MXAN_2434 – Uncharacterized protein in Myxococcus xanthus

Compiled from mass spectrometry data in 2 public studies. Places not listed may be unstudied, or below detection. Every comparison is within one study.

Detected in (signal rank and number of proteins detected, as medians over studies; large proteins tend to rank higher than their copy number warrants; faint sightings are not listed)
cultured cells  no. 2000 of 4500 (2 studies, 1800 to 2200)

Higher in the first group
exponentially growing suspension cultures of Myxococcus xanthus DK1622 in CTT medium; ddiA deletion vs wild type: 2.5× (n=4)
exponentially growing suspension cultures of Myxococcus xanthus DK1622 in CTT medium; ddiA deletion vs wild type, both treated with mitomycin C for 5 h: 2.1× (n=4)